== Homo sapiens T cell receptor beta chain MC.7.G5 (TRB) ==

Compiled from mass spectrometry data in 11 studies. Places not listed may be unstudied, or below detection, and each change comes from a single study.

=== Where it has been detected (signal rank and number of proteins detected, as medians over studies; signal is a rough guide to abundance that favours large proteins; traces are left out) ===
• CD4+ T cells; #780 of 7700 (2 studies, 420 to 1100)
• CD4+ CAR-T cells; #990 of 5100 (1 study)
• CD8+ CAR-T cells; #1400 of 6400 (1 study)
• T cells; #1600 of 4400 (5 studies, 890 to 1800)
• MOLT-4 cells; #2800 of 5000 (1 study)

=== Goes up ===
• TWS119 (7 µmol/L) vs DMSO, in chronically stimulated human primary CD8+ T cells expanded in culture: 2.2× (n=3)
• lymphocyte-rich hepatocellular carcinoma vs adjacent normal tissue, in formalin-fixed paraffin-embedded liver tissue from patients with hepatocellular carcinoma: 1.8× (n=13)

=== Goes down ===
• chronic vs acute stimulation at day 6, in in vitro stimulated primary human T cells: 4.2× (n=3)